**Ufd1 (Ubiquitin recognition factor in ER-associated degradation protein 1), Rattus norvegicus**

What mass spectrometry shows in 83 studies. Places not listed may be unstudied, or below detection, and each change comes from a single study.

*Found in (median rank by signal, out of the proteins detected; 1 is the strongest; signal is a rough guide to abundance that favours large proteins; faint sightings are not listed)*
* spermatocytes	rank 340 of 4300 (1 study)
* spermatids	rank 340 of 4200 (1 study)
* cultured neuronal cells	rank 800 of 6300 (1 study)
* INS-1E cells	rank 860 of 6300 (2 studies, 720 to 1000)
* PC12 cells	rank 660 of 3600 (3 studies, 570 to 1200)
* Sertoli cells	rank 790 of 4400 (1 study)
* INS-1 832/13 cells	rank 700 of 3200 (1 study)
* right ventricle	rank 440 of 1000 (1 study)
* prostate	rank 860 of 3900 (1 study)
* testis	rank 840 of 3000 (4 studies, 680 to 900)
* NR8383 cells	rank 940 of 3700 (2 studies, 610 to 1300)
* NR8383 macrophages	rank 580 of 1300 (1 study)
* INS-1 cells	rank 1200 of 5000 (1 study)
* submandibular gland	rank 1200 of 4700 (1 study)
* cerebellum molecular layer	rank 1300 of 5100 (1 study)
* primitive heart tube	rank 1600 of 7100 (1 study)
* heart left ventricle	rank 1100 of 3300 (4 studies, 400 to 1800)
* heart	rank 1300 of 4200 (9 studies, middle half 1000 to 1400)
* trigeminal ganglion	rank 1400 of 4800 (1 study)
* RCS cells	rank 1200 of 3400 (1 study)
* bone marrow mesenchymal stromal cells	rank 1700 of 7300 (1 study)
* heart primordium	rank 1800 of 7200 (1 study)
* cerebellar white matter	rank 1500 of 4900 (1 study)
* astrocytes	rank 1400 of 3700 (1 study)
* skeletal muscle	rank 1200 of 2600 (2 studies, 1000 to 1400)
* muscle	rank 900 of 1400 (1 study)
* heart ventricle	rank 1200 of 2100 (1 study)
* spleen	rank 1300 of 2600 (1 study)
* cerebral cortex	rank 1600 of 3900 (1 study)
* nucleus accumbens	rank 2000 of 5900 (2 studies, 1800 to 2200)
* spinal cord	rank 2000 of 5500 (4 studies, 1500 to 4800)
* kidney	rank 1900 of 5100 (5 studies, 1700 to 3100)
* atrial cardiomyocytes	rank 1800 of 4400 (1 study)
* cardiomyocytes	rank 1600 of 3500 (4 studies, 870 to 2200)
* cardiomyocyte-neuron co-culture	rank 1400 of 2500 (1 study)
* liver	rank 1700 of 3500 (10 studies, middle half 1300 to 1900)
* visual cortex	rank 1200 of 1900 (1 study)
* frontal cortex	rank 2200 of 5800 (2 studies, 1900 to 2600)
* brain	rank 1600 of 2800 (7 studies, 1400 to 2200)
* lung	rank 2200 of 5100 (3 studies, 1500 to 2500)
* neurointermediate lobe of pituitary	rank 2600 of 7400 (2 studies, 2000 to 3300)
* cortical neurons	rank 1800 of 3300 (2 studies, 1300 to 2300)
* R28 cells	rank 2200 of 4200 (1 study)
* ovary	rank 1600 of 2400 (1 study)
* hippocampus	rank 2300 of 4800 (7 studies, 1500 to 2800)
* lateral septum	rank 2100 of 3800 (1 study)
* medial prefrontal cortex	rank 2300 of 4500 (1 study)
* glomerulus	rank 2800 of 6200 (1 study)
* thymus	rank 2200 of 3800 (1 study)
* oligodendrocyte precursor cells	rank 2100 of 3400 (1 study)
* medial amygdala	rank 2500 of 4500 (1 study)
* kidney tubules	rank 3200 of 5900 (1 study)

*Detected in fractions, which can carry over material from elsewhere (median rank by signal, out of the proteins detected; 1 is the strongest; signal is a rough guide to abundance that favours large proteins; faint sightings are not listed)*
* INS-1E cells, cytoplasm	rank 690 of 6800 (1 study)
* INS-1E cells, membranes	rank 1100 of 9300 (1 study)
* cultured neuronal cells, culture medium	rank 650 of 2900 (1 study)
* INS-1E cells, nucleus	rank 1400 of 9300 (1 study)

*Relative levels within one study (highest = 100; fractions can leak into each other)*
* testis 100, skeletal muscle 51, liver 40, spleen 36, down to kidney 23
* testis 100, skeletal muscle 58, kidney 31, lung 29
* fractions of INS-1E cells: cytoplasm 100, whole 49, nucleus 43, membranes 40

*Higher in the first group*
* membrane-enriched fraction of rat L6 myoblast cell line differentiated into myotubes | 7-day myotubes vs undifferentiated myoblasts | 1.5× (n=3)

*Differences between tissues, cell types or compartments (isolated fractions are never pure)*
* Rattus norvegicus INS-1E cells | cytoplasm vs total lysate | 1.6× higher (n=3)
* Rattus norvegicus | leg muscle vs kidney | 2.1× higher (n=4)
* Rattus norvegicus | testis vs liver, both fresh frozen | 2.6× higher (n=4)
* Rattus norvegicus | testis vs kidney | 3.3× higher (n=4)
* Rattus norvegicus | testis vs liver | 2.1× higher (n=3)